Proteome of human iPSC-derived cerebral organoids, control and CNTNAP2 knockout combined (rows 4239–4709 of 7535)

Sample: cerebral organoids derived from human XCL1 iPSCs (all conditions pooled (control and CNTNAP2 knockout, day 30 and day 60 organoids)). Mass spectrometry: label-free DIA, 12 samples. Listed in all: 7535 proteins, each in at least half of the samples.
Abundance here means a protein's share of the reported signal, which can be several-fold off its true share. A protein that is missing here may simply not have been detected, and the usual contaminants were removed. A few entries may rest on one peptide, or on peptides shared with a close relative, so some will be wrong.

THG1L Probable tRNA(His) guanylyltransferase; 15 ppm
ZNF516 Zinc finger protein 516; 15 ppm
TUBGCP4 Gamma-tubulin complex component 4; 15 ppm
MRPS10 Small ribosomal subunit protein uS10m; 15 ppm
ACSS1 Acetyl-coenzyme A synthetase 2-like, mitochondrial; 15 ppm
MRPL54 Large ribosomal subunit protein mL54; 15 ppm
NFYC Nuclear transcription factor Y subunit gamma; 15 ppm
DYRK1A Dual specificity tyrosine-phosphorylation-regulated kinase 1A; 15 ppm
TUBA1C Tubulin alpha-1C chain; 15 ppm
TMEM254 Transmembrane protein 254; 15 ppm
CTU1 Cytoplasmic tRNA 2-thiolation protein 1; 15 ppm
NDUFB3 NADH dehydrogenase [ubiquinone] 1 beta subcomplex subunit 3; 15 ppm
LGALS3 Galectin-3; 15 ppm, found in 6 of 12
ARFGEF1 Brefeldin A-inhibited guanine nucleotide-exchange protein 1; 15 ppm
VWA1 von Willebrand factor A domain-containing protein 1; 15 ppm, found in 8 of 12
FMC1 Protein FMC1 homolog; 15 ppm
MPHOSPH10 U3 small nucleolar ribonucleoprotein protein MPP10; 15 ppm
TPD52 Tumor protein D52; 15 ppm
STAT2 Signal transducer and activator of transcription 2; 15 ppm
SDR39U1 Epimerase family protein SDR39U1; 15 ppm
PIP4P2 Type 2 phosphatidylinositol 4,5-bisphosphate 4-phosphatase; 15 ppm
MRPS28 Small ribosomal subunit protein bS1m; 15 ppm
SORT1 Sortilin; 15 ppm
PCYOX1L Prenylcysteine oxidase 1-like; 15 ppm
ZEB2 Zinc finger E-box-binding homeobox 2; 15 ppm
C3 Complement C3; 15 ppm
KLHL22 Kelch-like protein 22; 15 ppm
MRPL19 Large ribosomal subunit protein bL19m; 15 ppm
PTPN9 Tyrosine-protein phosphatase non-receptor type 9; 15 ppm
CCDC97 Coiled-coil domain-containing protein 97; 15 ppm
ITM2C Integral membrane protein 2C; 15 ppm
DAP3 Small ribosomal subunit protein mS29; 15 ppm
LTBP1 Latent-transforming growth factor beta-binding protein 1; 15 ppm
PTRH2 Peptidyl-tRNA hydrolase 2, mitochondrial; 15 ppm
YAP1 Transcriptional coactivator YAP1; 15 ppm
EIF4E2 Eukaryotic translation initiation factor 4E type 2; 15 ppm
DGKZ Diacylglycerol kinase zeta; 15 ppm
CDH24 Cadherin-24; 15 ppm, found in 10 of 12
COX7A2L Cytochrome c oxidase subunit 7A2-like, mitochondrial; 15 ppm
PHF1 PHD finger protein 1; 15 ppm
LEO1 RNA polymerase-associated protein LEO1; 15 ppm
MLST8 Target of rapamycin complex subunit LST8; 15 ppm
SCGN Secretagogin; 14 ppm, found in 10 of 12
VAMP7 Vesicle-associated membrane protein 7; 14 ppm
NOP16 Nucleolar protein 16; 14 ppm
YIPF4 Protein YIPF4; 14 ppm
CD151 CD151 antigen; 14 ppm
AUH Methylglutaconyl-CoA hydratase, mitochondrial; 14 ppm
CLIP1 CAP-Gly domain-containing linker protein 1; 14 ppm
FLAD1 FAD synthase; 14 ppm
GGA3 ADP-ribosylation factor-binding protein GGA3; 14 ppm
STAT3 Signal transducer and activator of transcription 3; 14 ppm
PHF3 PHD finger protein 3; 14 ppm
MSL1 Male-specific lethal 1 homolog; 14 ppm
SIRT5 NAD-dependent protein deacylase sirtuin-5, mitochondrial; 14 ppm
CNBP CCHC-type zinc finger nucleic acid binding protein; 14 ppm
NEMF Ribosome quality control complex subunit NEMF; 14 ppm
BCAS3 BCAS3 microtubule associated cell migration factor; 14 ppm
MT-ND1 NADH-ubiquinone oxidoreductase chain 1; 14 ppm
MRPS30 Large ribosomal subunit protein mL65; 14 ppm
URB1 Nucleolar pre-ribosomal-associated protein 1; 14 ppm
GCLM Glutamate--cysteine ligase regulatory subunit; 14 ppm
COL11A1 Collagen alpha-1(XI) chain; 14 ppm
HARS2 Histidine--tRNA ligase, mitochondrial; 14 ppm
TNFAIP2 Tumor necrosis factor alpha-induced protein 2; 14 ppm
CLSTN1 Calsyntenin-1; 14 ppm
KNOP1 Lysine-rich nucleolar protein 1; 14 ppm
BBS9 Protein PTHB1; 14 ppm, found in 10 of 12
IMP3 U3 small nucleolar ribonucleoprotein protein IMP3; 14 ppm
PLBD1 Phospholipase B-like 1; 14 ppm, found in 11 of 12
WDR47 WD repeat-containing protein 47; 14 ppm
RND3 Rho-related GTP-binding protein RhoE; 14 ppm
GGPS1 Geranylgeranyl pyrophosphate synthase; 14 ppm
DMAC1 Distal membrane-arm assembly complex protein 1; 14 ppm
AHDC1 Transcription factor Gibbin; 14 ppm
ZNF608 Zinc finger protein 608; 14 ppm
ARID3B AT-rich interactive domain-containing protein 3B; 14 ppm, found in 11 of 12
TSC22D4 TSC22 domain family protein 4; 14 ppm
PCDHB5 Protocadherin beta-5; 14 ppm
ZNF579 Zinc finger protein 579; 14 ppm
SAMD4B Protein Smaug homolog 2; 14 ppm
ALDH1A1 Aldehyde dehydrogenase 1A1; 14 ppm, found in 11 of 12
WARS2 Tryptophan--tRNA ligase, mitochondrial; 14 ppm
PLEKHM2 Pleckstrin homology domain-containing family M member 2; 14 ppm
SUDS3 Sin3 histone deacetylase corepressor complex component SDS3; 14 ppm
ATG101 Autophagy-related protein 101; 14 ppm
RPS26 Small ribosomal subunit protein eS26; 14 ppm
ARMC10 Armadillo repeat-containing protein 10; 14 ppm
UNC80 Protein unc-80 homolog; 14 ppm, found in 9 of 12
TEX264 Testis-expressed protein 264; 14 ppm
PRKG1 cGMP-dependent protein kinase 1; 14 ppm, found in 8 of 12
CD81 CD81 antigen; 14 ppm
YIPF6 Protein YIPF6; 14 ppm
CHD7 Chromodomain-helicase-DNA-binding protein 7; 14 ppm
MORC3 MORC family CW-type zinc finger protein 3; 14 ppm
MT-ATP8 ATP synthase F(0) complex subunit 8; 14 ppm, found in 9 of 12
PAM Peptidyl-glycine alpha-amidating monooxygenase; 14 ppm
RCL1 RNA 3'-terminal phosphate cyclase-like protein; 14 ppm
CLSTN3 Calsyntenin-3; 14 ppm
BAG1 BAG family molecular chaperone regulator 1; 14 ppm
NIP7 60S ribosome subunit biogenesis protein NIP7 homolog; 14 ppm
NTMT1 N-terminal Xaa-Pro-Lys N-methyltransferase 1; 14 ppm
RAC3 Ras-related C3 botulinum toxin substrate 3; 14 ppm, found in 11 of 12
PPIL2 RING-type E3 ubiquitin-protein ligase PPIL2; 14 ppm
TDP1 Tyrosyl-DNA phosphodiesterase 1; 14 ppm
ITPK1 Inositol-tetrakisphosphate 1-kinase; 14 ppm
LPCAT3 Lysophospholipid acyltransferase 5; 14 ppm
NLGN4X Neuroligin-4, X-linked; 14 ppm, found in 10 of 12
TMEM30A Cell cycle control protein 50A; 14 ppm
FDX2 Ferredoxin-2, mitochondrial; 14 ppm
CCDC12 Coiled-coil domain-containing protein 12; 14 ppm
PTDSS1 Phosphatidylserine synthase 1; 14 ppm
MT-ND2 NADH-ubiquinone oxidoreductase chain 2; 14 ppm
GLI3 Transcriptional activator GLI3; 14 ppm
SELENOW Selenoprotein W; 14 ppm
MRGBP MRG/MORF4L-binding protein; 14 ppm
TBC1D10B TBC1 domain family member 10B; 14 ppm
HECTD3 E3 ubiquitin-protein ligase HECTD3; 14 ppm
MRPS27 Small ribosomal subunit protein mS27; 14 ppm
ZNF24 Zinc finger protein 24; 14 ppm
MEIS1 Homeobox protein Meis1; 14 ppm
DYNLRB1 Dynein light chain roadblock-type 1; 14 ppm
SYTL1 Synaptotagmin-like protein 1; 14 ppm, found in 11 of 12
PLCH1 1-phosphatidylinositol 4,5-bisphosphate phosphodiesterase eta-1; 14 ppm
FAT4 Protocadherin Fat 4; 14 ppm
SRCIN1 SRC kinase signaling inhibitor 1; 14 ppm
SDAD1 Protein SDA1 homolog; 14 ppm
PNO1 RNA-binding protein PNO1; 14 ppm
FAT3 Protocadherin Fat 3; 14 ppm
TXN2 Thioredoxin, mitochondrial; 14 ppm
GPRIN3 G protein-regulated inducer of neurite outgrowth 3; 14 ppm, found in 10 of 12
POGLUT1 Protein O-glucosyltransferase 1; 14 ppm
MON2 Protein MON2 homolog; 14 ppm
GEMIN2 Gem-associated protein 2; 14 ppm
UXT Protein UXT; 14 ppm
NSD3 Histone-lysine N-methyltransferase NSD3; 14 ppm
WASF3 Actin-binding protein WASF3; 14 ppm
PRRC2B Protein PRRC2B; 14 ppm
PAAF1 Proteasomal ATPase-associated factor 1; 14 ppm
HECW2 E3 ubiquitin-protein ligase HECW2; 14 ppm
OTUD4 OTU domain-containing protein 4; 14 ppm
POLR3F DNA-directed RNA polymerase III subunit RPC6; 14 ppm
B3GAT3 Galactosylgalactosylxylosylprotein 3-beta-glucuronosyltransferase 3; 14 ppm
DDX51 ATP-dependent RNA helicase DDX51; 14 ppm
NAA20 N-alpha-acetyltransferase 20; 14 ppm
ANKRD46 Ankyrin repeat domain-containing protein 46; 14 ppm
NAGLU Alpha-N-acetylglucosaminidase; 14 ppm
HCCS Holocytochrome c-type synthase; 14 ppm
GRK5 G protein-coupled receptor kinase 5; 14 ppm
FGF13 Fibroblast growth factor 13; 14 ppm
TRPT1 tRNA 2'-phosphotransferase 1; 14 ppm
SFRP2 Secreted frizzled-related protein 2; 14 ppm
TLE5 TLE family member 5; 14 ppm
NDUFB7 NADH dehydrogenase [ubiquinone] 1 beta subcomplex subunit 7; 14 ppm
CBR4 3-oxoacyl-[acyl-carrier-protein] reductase; 14 ppm
LTN1 E3 ubiquitin-protein ligase listerin; 14 ppm
OBSCN Obscurin; 14 ppm
HLA-C HLA class I histocompatibility antigen, C alpha chain; 14 ppm
RNF5 E3 ubiquitin-protein ligase RNF5; 14 ppm
CTSA Lysosomal protective protein; 14 ppm
TCF25 Ribosome quality control complex subunit TCF25; 14 ppm
PIKFYVE 1-phosphatidylinositol 3-phosphate 5-kinase; 14 ppm
UCK1 Uridine-cytidine kinase 1; 14 ppm
EEF1AKMT2 EEF1A lysine methyltransferase 2; 14 ppm
CD59 CD59 glycoprotein; 14 ppm
NEK7 Serine/threonine-protein kinase Nek7; 14 ppm
PBX2 Pre-B-cell leukemia transcription factor 2; 14 ppm
TRAPPC6B Trafficking protein particle complex subunit 6B; 14 ppm
FLCN Folliculin; 14 ppm
TBK1 Serine/threonine-protein kinase TBK1; 14 ppm
OS9 Protein OS-9; 13 ppm
PNPLA6 Patatin-like phospholipase domain-containing protein 6; 13 ppm
THAP12 52 kDa repressor of the inhibitor of the protein kinase; 13 ppm
CGGBP1 CGG triplet repeat-binding protein 1; 13 ppm
UHRF2 E3 ubiquitin-protein ligase UHRF2; 13 ppm
KPNA4 Importin subunit alpha-3; 13 ppm
ASAP1 Arf-GAP with SH3 domain, ANK repeat and PH domain-containing protein 1; 13 ppm
RINT1 RAD50-interacting protein 1; 13 ppm
COX20 Cytochrome c oxidase assembly protein COX20, mitochondrial; 13 ppm
CTHRC1 Collagen triple helix repeat-containing protein 1; 13 ppm, found in 7 of 12
MOSPD2 Motile sperm domain-containing protein 2; 13 ppm
PARG Poly(ADP-ribose) glycohydrolase; 13 ppm
ATP6V0A2 V-type proton ATPase 116 kDa subunit a 2; 13 ppm
KIAA1671 Uncharacterized protein KIAA1671; 13 ppm, found in 11 of 12
MMGT1 ER membrane protein complex subunit 5; 13 ppm
LYRM7 Complex III assembly factor LYRM7; 13 ppm
RNGTT mRNA-capping enzyme; 13 ppm
SDK1 Protein sidekick-1; 13 ppm, found in 11 of 12
IFI16 Gamma-interferon-inducible protein 16; 13 ppm, found in 11 of 12
BCKDK Branched-chain alpha-ketoacid dehydrogenase kinase; 13 ppm
PLEKHA6 Pleckstrin homology domain-containing family A member 6; 13 ppm
CDC23 Cell division cycle protein 23 homolog; 13 ppm
MED22 Mediator of RNA polymerase II transcription subunit 22; 13 ppm
SOS1 Son of sevenless homolog 1; 13 ppm
RPS6KA2 Ribosomal protein S6 kinase alpha-2; 13 ppm, found in 11 of 12
ZNF292 Zinc finger protein 292; 13 ppm
CRISPLD2 Cysteine-rich secretory protein LCCL domain-containing 2; 13 ppm, found in 6 of 12
APLP2 Amyloid beta precursor like protein 2; 13 ppm
HOXC11 Homeobox protein Hox-C11; 13 ppm
WNT5B Protein Wnt-5b; 13 ppm
HAUS1 HAUS augmin-like complex subunit 1; 13 ppm
SLC12A7 Solute carrier family 12 member 7; 13 ppm
STK4 Serine/threonine-protein kinase 4; 13 ppm
CRYM Ketimine reductase mu-crystallin; 13 ppm, found in 11 of 12
SCAF4 SR-related and CTD-associated factor 4; 13 ppm
TRAPPC5 Trafficking protein particle complex subunit 5; 13 ppm
IFT140 Intraflagellar transport protein 140 homolog; 13 ppm
RNF2 E3 ubiquitin-protein ligase RING2; 13 ppm
DPY30 Protein dpy-30 homolog; 13 ppm
DDX20 Probable ATP-dependent RNA helicase DDX20; 13 ppm
RAP2B Ras-related protein Rap-2b; 13 ppm
SPOUT1 28S rRNA (uridine-N(3))-methyltransferase; 13 ppm
ARHGEF40 Rho guanine nucleotide exchange factor 40; 13 ppm
DNAJB6 DnaJ homolog subfamily B member 6; 13 ppm
TDRD3 Tudor domain-containing protein 3; 13 ppm
ENDOG Endonuclease G, mitochondrial; 13 ppm
KNTC1 Kinetochore-associated protein 1; 13 ppm
WIPI2 WD repeat domain phosphoinositide-interacting protein 2; 13 ppm
FKBP1B Peptidyl-prolyl cis-trans isomerase FKBP1B; 13 ppm
COLEC12 Collectin-12; 13 ppm, found in 8 of 12
ARMC6 Armadillo repeat-containing protein 6; 13 ppm
FRMPD1 FERM and PDZ domain-containing protein 1; 13 ppm, found in 10 of 12
JMY Junction-mediating and -regulatory protein; 13 ppm
EMC7 Endoplasmic reticulum membrane protein complex subunit 7; 13 ppm
CIP2A Protein CIP2A; 13 ppm
COQ5 2-methoxy-6-polyprenyl-1,4-benzoquinol methylase, mitochondrial; 13 ppm
RAB4B Ras-related protein Rab-4B; 13 ppm
HAUS5 HAUS augmin-like complex subunit 5; 13 ppm
ANKRD28 Serine/threonine-protein phosphatase 6 regulatory ankyrin repeat subunit A; 13 ppm
DERPC Decreased expression in renal and prostate cancer protein; 13 ppm
COMMD7 COMM domain-containing protein 7; 13 ppm
INPP5B Type II inositol 1,4,5-trisphosphate 5-phosphatase; 13 ppm
ADGRL3 Adhesion G protein-coupled receptor L3; 13 ppm
MTSS2 Protein MTSS 2; 13 ppm
SPATS2 Spermatogenesis-associated serine-rich protein 2; 13 ppm
ROBO1 Roundabout homolog 1; 13 ppm
IMPACT Protein IMPACT; 13 ppm
TENM3 Teneurin-3; 13 ppm
DCAF5 DDB1- and CUL4-associated factor 5; 13 ppm
IGDCC4 Immunoglobulin superfamily DCC subclass member 4; 13 ppm, found in 10 of 12
NLGN2 Neuroligin-2; 13 ppm
ATP2B3 Plasma membrane calcium-transporting ATPase 3; 13 ppm
TBPL1 TATA box-binding protein-like 1; 13 ppm
CLMN Calmin; 13 ppm, found in 8 of 12
IDH3G Isocitrate dehydrogenase [NAD] subunit gamma, mitochondrial; 13 ppm
SESN2 Sestrin-2; 13 ppm
FUCA2 Plasma alpha-L-fucosidase; 13 ppm, found in 11 of 12
NLGN1 Neuroligin-1; 13 ppm, found in 11 of 12
CHD8 Chromodomain-helicase-DNA-binding protein 8; 13 ppm
KIFAP3 Kinesin-associated protein 3; 13 ppm
PACS2 Phosphofurin acidic cluster sorting protein 2; 13 ppm
GPC3 Glypican-3; 13 ppm
SYNPO2 Synaptopodin-2; 13 ppm, found in 9 of 12
TBC1D22A TBC1 domain family member 22A; 13 ppm
TTC4 Tetratricopeptide repeat protein 4; 13 ppm
PTPN2 Tyrosine-protein phosphatase non-receptor type 2; 13 ppm
ARL15 ADP-ribosylation factor-like protein 15; 13 ppm, found in 11 of 12
AFAP1 Actin filament-associated protein 1; 13 ppm
PPP2R5C Serine/threonine-protein phosphatase 2A 56 kDa regulatory subunit gamma isoform; 13 ppm
RMND1 Required for meiotic nuclear division protein 1 homolog; 13 ppm
GSKIP GSK3B-interacting protein; 13 ppm
SHOC2 Leucine-rich repeat protein SHOC-2; 13 ppm
LARP4B La-related protein 4B; 13 ppm
HEATR5B HEAT repeat-containing protein 5B; 13 ppm
ZC3H7A Zinc finger CCCH domain-containing protein 7A; 13 ppm
KIF3B Kinesin-like protein KIF3B; 13 ppm
BRSK1 Serine/threonine-protein kinase BRSK1; 13 ppm
NAB2 NGFI-A-binding protein 2; 13 ppm
TMEM201 Transmembrane protein 201; 13 ppm
MGP Matrix Gla protein; 13 ppm, found in 7 of 12
VPS72 Vacuolar protein sorting-associated protein 72 homolog; 13 ppm
NRXN1; 13 ppm, found in 11 of 12
XYLB Xylulose kinase; 13 ppm, found in 11 of 12
SEZ6L2 Seizure 6-like protein 2; 13 ppm
ITCH E3 ubiquitin-protein ligase Itchy homolog; 13 ppm
TRIM3 Tripartite motif-containing protein 3; 13 ppm
TECPR2 Tectonin beta-propeller repeat-containing protein 2; 13 ppm
CAMK4 Calcium/calmodulin-dependent protein kinase type IV; 13 ppm
ITGB8 Integrin beta-8; 13 ppm, found in 10 of 12
WDR41 WD repeat-containing protein 41; 13 ppm
SETD1A Histone-lysine N-methyltransferase SETD1A; 13 ppm
TRIP11 Thyroid receptor-interacting protein 11; 13 ppm
MRPL50 Large ribosomal subunit protein mL50; 13 ppm
IMPDH1 Inosine-5'-monophosphate dehydrogenase 1; 13 ppm
BTBD11; 13 ppm
MIER1 Mesoderm induction early response protein 1; 13 ppm
CWF19L1 CWF19-like protein 1; 13 ppm
TRIM13 E3 ubiquitin-protein ligase TRIM13; 13 ppm
EMSY BRCA2-interacting transcriptional repressor EMSY; 13 ppm
GLE1 mRNA export factor GLE1; 13 ppm
KDM5B Lysine-specific demethylase 5B; 13 ppm
ZMAT2 Zinc finger matrin-type protein 2; 13 ppm
CPS1 Carbamoyl-phosphate synthase [ammonia], mitochondrial; 13 ppm
TNS1 Tensin-1; 13 ppm, found in 9 of 12
TRAPPC11 Trafficking protein particle complex subunit 11; 13 ppm
ACBD5 Acyl-CoA-binding domain-containing protein 5; 13 ppm
GALNT12 Polypeptide N-acetylgalactosaminyltransferase 12; 13 ppm
NR2C2 Nuclear receptor subfamily 2 group C member 2; 13 ppm
POLR2M; 13 ppm
MAN2A1 Alpha-mannosidase 2; 13 ppm, found in 8 of 12
BCL11B B-cell lymphoma/leukemia 11B; 13 ppm, found in 7 of 12
GJA1 Gap junction alpha-1 protein; 13 ppm, found in 8 of 12
CDK14 Cyclin-dependent kinase 14; 13 ppm
IBA57 Iron-sulfur cluster assembly factor IBA57, mitochondrial; 13 ppm
SIK3 Serine/threonine-protein kinase SIK3; 13 ppm
MRPS25 Small ribosomal subunit protein mS25; 13 ppm
ARHGEF11 Rho guanine nucleotide exchange factor 11; 13 ppm
BRD8 Bromodomain-containing protein 8; 13 ppm
SCLY Selenocysteine lyase; 13 ppm
FANCI Fanconi anemia group I protein; 13 ppm
TMEM87A Transmembrane protein 87A; 13 ppm
OSTC Oligosaccharyltransferase complex subunit OSTC; 13 ppm
RDH14 Retinol dehydrogenase 14; 13 ppm
LIN28B Protein lin-28 homolog B; 12 ppm, found in 11 of 12
MED24 Mediator of RNA polymerase II transcription subunit 24; 12 ppm
PACC1 Proton-activated chloride channel; 12 ppm
CLPTM1 Putative lipid scramblase CLPTM1; 12 ppm
ATP4A Potassium-transporting ATPase alpha chain 1; 12 ppm, found in 7 of 12
CCDC92 Coiled-coil domain-containing protein 92; 12 ppm
GUCY1B1 Guanylate cyclase soluble subunit beta-1; 12 ppm
GTF2E2 Transcription initiation factor IIE subunit beta; 12 ppm
RNF126 E3 ubiquitin-protein ligase RNF126; 12 ppm
CDKN1B Cyclin-dependent kinase inhibitor 1B; 12 ppm
COIL Coilin; 12 ppm
C10orf67 Uncharacterized protein C10orf67, mitochondrial; 12 ppm, found in 10 of 12
MRPL35 Large ribosomal subunit protein bL35m; 12 ppm
PPOX Protoporphyrinogen oxidase; 12 ppm
PRKAA2 5'-AMP-activated protein kinase catalytic subunit alpha-2; 12 ppm
ELOVL5 Very long chain fatty acid elongase 5; 12 ppm, found in 11 of 12
SPIN1 Spindlin-1; 12 ppm
PRDM10 PR domain zinc finger protein 10; 12 ppm
EBF3 Transcription factor COE3; 12 ppm, found in 11 of 12
STK11 Serine/threonine-protein kinase STK11; 12 ppm
DPP9 Dipeptidyl peptidase 9; 12 ppm
FAM107B Protein FAM107B; 12 ppm
TYMP Thymidine phosphorylase; 12 ppm
WDR45B WD repeat domain phosphoinositide-interacting protein 3; 12 ppm
MED4 Mediator of RNA polymerase II transcription subunit 4; 12 ppm
PUS1 Pseudouridylate synthase 1 homolog; 12 ppm
NGFR Tumor necrosis factor receptor superfamily member 16; 12 ppm, found in 11 of 12
MEGF10 Multiple epidermal growth factor-like domains protein 10; 12 ppm, found in 11 of 12
MED17 Mediator of RNA polymerase II transcription subunit 17; 12 ppm
PCDH1 Protocadherin-1; 12 ppm
RING1 E3 ubiquitin-protein ligase RING1; 12 ppm
BCL7A B-cell CLL/lymphoma 7 protein family member A; 12 ppm
FZD7 Frizzled-7; 12 ppm
MYCBP2 E3 ubiquitin-protein ligase MYCBP2; 12 ppm
ALKBH4 Alpha-ketoglutarate-dependent dioxygenase alkB homolog 4; 12 ppm
TBC1D23 TBC1 domain family member 23; 12 ppm
PFKFB2 6-phosphofructo-2-kinase/fructose-2,6-bisphosphatase 2; 12 ppm
SLC9A6 Sodium/hydrogen exchanger 6; 12 ppm
TRIM36 E3 ubiquitin-protein ligase TRIM36; 12 ppm
CCDC90B Coiled-coil domain-containing protein 90B, mitochondrial; 12 ppm
VPS8 Vacuolar protein sorting-associated protein 8 homolog; 12 ppm
TRIM56 E3 ubiquitin-protein ligase TRIM56; 12 ppm
PCDHGC3 Protocadherin gamma-C3; 12 ppm
SIRT3 NAD-dependent protein deacetylase sirtuin-3, mitochondrial; 12 ppm
SYNE1 Nesprin-1; 12 ppm
SMIM20 Small integral membrane protein 20; 12 ppm
SLC25A15 Mitochondrial ornithine transporter 1; 12 ppm
BABAM2 BRISC and BRCA1-A complex member 2; 12 ppm
ERCC3 General transcription and DNA repair factor IIH helicase/translocase subunit XPB; 12 ppm
ASCC1 Activating signal cointegrator 1 complex subunit 1; 12 ppm
MED27 Mediator of RNA polymerase II transcription subunit 27; 12 ppm
PPP2R5B Serine/threonine-protein phosphatase 2A 56 kDa regulatory subunit beta isoform; 12 ppm
SNX29 Sorting nexin-29; 12 ppm
AKT2 RAC-beta serine/threonine-protein kinase; 12 ppm
PALD1 Paladin; 12 ppm
CD9 CD9 antigen; 12 ppm
C7orf26; 12 ppm
C15orf40 UPF0235 protein C15orf40; 12 ppm
CFAP36 Cilia- and flagella-associated protein 36; 12 ppm
PUS7 Pseudouridylate synthase 7 homolog; 12 ppm
C2orf69 Mitochondrial protein C2orf69; 12 ppm
KLHL14 Kelch-like protein 14; 12 ppm, found in 9 of 12
HELLS Lymphoid-specific helicase; 12 ppm, found in 11 of 12
TTC19 Tetratricopeptide repeat protein 19, mitochondrial; 12 ppm
ASAP3 Arf-GAP with SH3 domain, ANK repeat and PH domain-containing protein 3; 12 ppm
LAMA4 Laminin subunit alpha-4; 12 ppm, found in 8 of 12
LDAH Lipid droplet-associated hydrolase; 12 ppm
ADGRL2 Adhesion G protein-coupled receptor L2; 12 ppm
SLC30A1 Proton-coupled zinc antiporter SLC30A1; 12 ppm
REEP6 Receptor expression-enhancing protein 6; 12 ppm
EMILIN3 EMILIN-3; 12 ppm
STX18 Syntaxin-18; 12 ppm
ALS2 Alsin; 12 ppm
CDC123 Translation initiation factor eIF2 assembly protein; 12 ppm
DPH1 2-(3-amino-3-carboxypropyl)histidine synthase subunit 1; 12 ppm, found in 10 of 12
SMC5 Structural maintenance of chromosomes protein 5; 12 ppm
THOC7 THO complex subunit 7; 12 ppm
C2CD4C C2 calcium-dependent domain-containing protein 4C; 12 ppm
CCNT2 Cyclin-T2; 12 ppm
PPFIA1 Liprin-alpha-1; 12 ppm
MKRN2 E3 ubiquitin-protein ligase makorin-2; 12 ppm
TARS3 Threonine--tRNA ligase 2, cytoplasmic; 12 ppm
PRKAB1 5'-AMP-activated protein kinase subunit beta-1; 12 ppm
SEMA4C Semaphorin-4C; 12 ppm
SLC8A2 Sodium/calcium exchanger 2; 12 ppm
EPHA3 Ephrin type-A receptor 3; 12 ppm
GUSB Beta-glucuronidase; 12 ppm
HSF1 Heat shock factor protein 1; 12 ppm
CLCN7 H(+)/Cl(-) exchange transporter 7; 12 ppm
CLPTM1L Lipid scramblase CLPTM1L; 12 ppm
AKTIP AKT-interacting protein; 12 ppm
GID8 Glucose-induced degradation protein 8 homolog; 12 ppm
PM20D2 Xaa-Arg dipeptidase; 12 ppm
PI4KB Phosphatidylinositol 4-kinase beta; 12 ppm
EMC10 ER membrane protein complex subunit 10; 12 ppm
DCAF13 DDB1- and CUL4-associated factor 13; 12 ppm
SYNPO Synaptopodin; 12 ppm, found in 7 of 12
UNG Uracil-DNA glycosylase; 12 ppm
SCRN3 Secernin-3; 12 ppm
KHNYN Protein KHNYN; 12 ppm
BCL7C B-cell CLL/lymphoma 7 protein family member C; 12 ppm
TNFAIP3 Tumor necrosis factor alpha-induced protein 3; 12 ppm
EMP3 Epithelial membrane protein 3; 12 ppm, found in 11 of 12
RAB28 Ras-related protein Rab-28; 12 ppm
WDR75 WD repeat-containing protein 75; 12 ppm
CHST14 Carbohydrate sulfotransferase 14; 12 ppm
AGO3 Protein argonaute-3; 12 ppm
TCF12 Transcription factor 12; 12 ppm
CHMP2B Charged multivesicular body protein 2b; 12 ppm
FRYL Protein furry homolog-like; 12 ppm
DIRAS2 GTP-binding protein Di-Ras2; 12 ppm, found in 11 of 12
GALNS N-acetylgalactosamine-6-sulfatase; 12 ppm
SLC1A2 Excitatory amino acid transporter 2; 12 ppm
ADPGK ADP-dependent glucokinase; 12 ppm
DGAT1 Diacylglycerol O-acyltransferase 1; 12 ppm
RPUSD2 Pseudouridylate synthase RPUSD2; 12 ppm
DAXX Death domain-associated protein 6; 12 ppm
MVP Major vault protein; 12 ppm, found in 7 of 12
TRAM1 Translocating chain-associated membrane protein 1; 12 ppm
PLSCR3 Phospholipid scramblase 3; 12 ppm, found in 10 of 12
ZMIZ1 Zinc finger MIZ domain-containing protein 1; 12 ppm
CUL7 Cullin-7; 12 ppm
DCAF8 DDB1- and CUL4-associated factor 8; 12 ppm
CC2D1A Coiled-coil and C2 domain-containing protein 1A; 12 ppm
MRTFB Myocardin-related transcription factor B; 12 ppm
EP400 E1A-binding protein p400; 12 ppm
RALGPS2 Ras-specific guanine nucleotide-releasing factor RalGPS2; 12 ppm
MFF Mitochondrial fission factor; 12 ppm
VKORC1L1 Vitamin K epoxide reductase complex subunit 1-like protein 1; 12 ppm
MIEF1; 12 ppm
BAZ1A Bromodomain adjacent to zinc finger domain protein 1A; 12 ppm
USP19 Ubiquitin carboxyl-terminal hydrolase 19; 12 ppm
MANBA Beta-mannosidase; 12 ppm
ZFYVE19 Abscission/NoCut checkpoint regulator; 12 ppm
COX7C Cytochrome c oxidase subunit 7C, mitochondrial; 12 ppm
LAMA5 Laminin subunit alpha-5; 12 ppm, found in 11 of 12
SH3GL2 Endophilin-A1; 12 ppm, found in 11 of 12
LSG1 Large subunit GTPase 1 homolog; 12 ppm
NKIRAS2 NF-kappa-B inhibitor-interacting Ras-like protein 2; 12 ppm
ALG11 GDP-Man:Man(3)GlcNAc(2)-PP-Dol alpha-1,2-mannosyltransferase; 12 ppm
GPN3 GPN-loop GTPase 3; 12 ppm
SEMA4D Semaphorin-4D; 12 ppm, found in 11 of 12
UNC13B Protein unc-13 homolog B; 12 ppm
CELF3 CUGBP Elav-like family member 3; 12 ppm
CERS1 Ceramide synthase 1; 12 ppm
LRSAM1 E3 ubiquitin-protein ligase LRSAM1; 12 ppm
POLR3A DNA-directed RNA polymerase III subunit RPC1; 12 ppm
PHRF1 PHD and RING finger domain-containing protein 1; 12 ppm
YEATS4 YEATS domain-containing protein 4; 12 ppm
CHGB Secretogranin-1; 12 ppm
XIAP E3 ubiquitin-protein ligase XIAP; 12 ppm
ATG16L1 Autophagy-related protein 16-1; 12 ppm
UPF2 Regulator of nonsense transcripts 2; 12 ppm
SSBP2 Single-stranded DNA-binding protein 2; 12 ppm
OBSL1 Obscurin-like protein 1; 12 ppm
FUCA1 Tissue alpha-L-fucosidase; 12 ppm
MIF4GD MIF4G domain-containing protein; 12 ppm
UL52; 12 ppm